## Danio rerio sec24a, Protein transport protein Sec24A isoform X2 [A0A0R4ICL5]

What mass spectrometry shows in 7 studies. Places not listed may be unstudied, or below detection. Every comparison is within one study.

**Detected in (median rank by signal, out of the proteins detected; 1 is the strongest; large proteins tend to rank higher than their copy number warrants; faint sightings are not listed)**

liver [rank 1400 of 5200 (1 study)]
PAC2 cells [rank 1800 of 6400 (1 study)]
larval trunk [rank 2100 of 5700 (1 study)]
embryo [rank 2200 of 5700 (2 studies, 1600 to 2700)]
larva [rank 3300 of 6000 (1 study)]
ventricle [rank 3200 of 5000 (1 study)]
atrium [rank 3300 of 5300 (1 study)]